Lipids of oleate-loaded human HuH-7 hepatoma cells carrying an empty vector (positive ion mode)

This is the empty-vector control line from a study that engineered human HuH-7 hepatoma cells to overexpress or silence NAFLD-associated genes, among them GCKR, PPP1R3B and TM6SF2. The cells were kept in delipidated serum medium and then loaded with albumin-bound oleate for 24 hours to drive fatty acid uptake and storage. Whole-cell extracts were run by reversed-phase LC-MS with detection of positive ions, which captures neutral storage lipids as well as choline-containing lipids.

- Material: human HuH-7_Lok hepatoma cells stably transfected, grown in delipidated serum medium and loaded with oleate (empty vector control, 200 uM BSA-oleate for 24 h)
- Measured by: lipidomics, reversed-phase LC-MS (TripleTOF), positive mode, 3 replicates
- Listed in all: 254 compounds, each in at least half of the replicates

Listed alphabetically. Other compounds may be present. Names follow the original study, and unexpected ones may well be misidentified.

- CE 16:0
- CE 16:1
- CE 17:1
- CE 18:0
- CE 18:1
- CE 18:2
- CE 20:1
- CE 20:2
- CE 20:3
- CE 22:1
- CE 22:2
- CE 22:4
- CE 22:5
- CE 22:6
- CE 24:1
- DG 28:0
- DG 28:1
- DG 29:0
- DG 29:1
- DG 30:0
- DG 30:1
- DG 30:2
- DG 31:0
- DG 31:1
- DG 32:0
- DG 32:1
- DG 32:2
- DG 33:0
- DG 33:1
- DG 33:2
- DG 33:3
- DG 34:0
- DG 34:2
- DG 34:3
- DG 34:4
- DG 35:0
- DG 35:1
- DG 35:2
- DG 35:3
- DG 36:0
- DG 36:1
- DG 36:2
- DG 36:3
- DG 36:4
- DG 36:5
- DG 36:6
- DG 37:1
- DG 37:3
- DG 37:4
- DG 37:6
- DG 38:0
- DG 38:1
- DG 38:2
- DG 38:3
- DG 38:4
- DG 38:5
- DG 38:6
- DG 38:7
- DG 39:3
- DG 39:6
- DG 39:7
- DG 40:0
- DG 40:1
- DG 40:2
- DG 40:3
- DG 40:4
- DG 40:5
- DG 40:6
- DG 40:7
- DG 40:8
- DG 41:1
- DG 41:6
- DG 42:1
- DG 42:2
- DG 42:5
- DG 42:8
- DG 42:9
- DG 44:1
- DG 44:2
- DG 44:3
- LPC 16:0
- LPC 16:1
- LPC 17:1
- LPC 18:0
- LPC 18:1
- LPC 18:2
- LPC 19:0
- LPC 20:1
- LPC 20:2
- LPC 22:6
- LPC 24:1
- LPC P-18:0
- LPE 18:2
- MG 18:1
- MG 20:2
- PC 32:0
- PC 32:4
- PC 34:6
- PC 35:5
- PC 36:2
- PC 36:3
- PC 38:6
- PC 40:8
- PC 42:10
- PC 44:4
- PC 44:6
- PC 46:4
- PE 30:1
- PE 32:2
- PE 33:2
- PE 34:2
- PE 35:2
- PE 36:1
- PE 36:2
- PE 36:4
- PE 36:5
- PE 36:6
- PE 37:2
- PE 38:2
- PE 38:3
- PE 38:4
- PE 38:5
- PE 38:6
- PE 38:7
- PE 39:3
- PE 40:2
- PE 40:5
- PE 40:7
- PE 40:8
- PE 42:1
- PE 42:2
- PE 42:5
- PE 42:6
- PE 42:7
- PE 44:4
- PE 44:5
- PE P-32:0
- PE P-36:0
- PE P-36:3
- PE P-38:3
- PE P-38:6
- PE P-40:3
- SM 30:0
- SM 31:0
- SM 31:1
- SM 32:0
- SM 32:1
- SM 32:2
- SM 33:1
- SM 33:2
- SM 34:1
- SM 34:2
- SM 35:0
- SM 35:2
- SM 36:2
- SM 37:0
- SM 37:1
- SM 37:2
- SM 38:0
- SM 38:1
- SM 38:2
- SM 39:2
- SM 40:1
- SM 40:2
- SM 41:0
- SM 41:1
- SM 41:2
- SM 42:1
- SM 42:2
- SM 42:4
- SM 43:1
- SM 43:2
- SM 44:0
- SM 44:1
- SM 44:2
- SM 45:2
- TG 40:0
- TG 42:0
- TG 42:1
- TG 44:1
- TG 44:2
- TG 46:0
- TG 46:1
- TG 46:2
- TG 46:3
- TG 48:0
- TG 48:1
- TG 48:2
- TG 48:3
- TG 49:0
- TG 49:1
- TG 49:2
- TG 49:3
- TG 50:1
- TG 50:2
- TG 50:3
- TG 50:4
- TG 51:1
- TG 51:2
- TG 51:3
- TG 51:4
- TG 52:0
- TG 52:1
- TG 52:3
- TG 52:4
- TG 52:5
- TG 52:6
- TG 53:0
- TG 53:1
- TG 53:2
- TG 53:3
- TG 53:4
- TG 53:5
- TG 54:0
- TG 54:1
- TG 54:2
- TG 54:3
- TG 54:4
- TG 54:5
- TG 54:6
- TG 54:7
- TG 54:8
- TG 55:1
- TG 55:2
- TG 55:3
- TG 55:4
- TG 55:5
- TG 56:1
- TG 56:2
- TG 56:3
- TG 56:4
- TG 56:5
- TG 56:6
- TG 56:7
- TG 56:8
- TG 56:9
- TG 57:7
- TG 57:8
- TG 58:1
- TG 58:10
- TG 58:11
- TG 58:2
- TG 58:3
- TG 58:4
- TG 58:5
- TG 58:6
- TG 58:7
- TG 58:8
- TG 58:9
- TG 60:3
- TG 60:4
- TG 60:5
- TG 60:6
- TG 60:8

The storage lipids triacylglycerol and cholesteryl esters, and the triacylglycerol precursor diacylglycerol, are represented by many species, as expected for cells packing incoming oleate into lipid droplets, alongside sphingomyelins and lysophosphatidylcholines. Names are summed compositions, so each triacylglycerol entry can combine several sets of three fatty acids.